Title: LOC123145713 (serine--tRNA ligase), Triticum aestivum

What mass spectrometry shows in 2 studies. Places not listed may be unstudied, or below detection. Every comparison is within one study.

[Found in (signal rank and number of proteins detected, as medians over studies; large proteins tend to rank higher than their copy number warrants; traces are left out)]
* leaf: no. 2200 of 4100 (1 study)
* root: no. 4100 of 6100 (1 study)

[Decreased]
* leaves of hydroponically grown wheat seedlings (cultivar Leningradskaya 6); drought (20% PEG-6000, 8 days) vs control: 1.4× (n=3)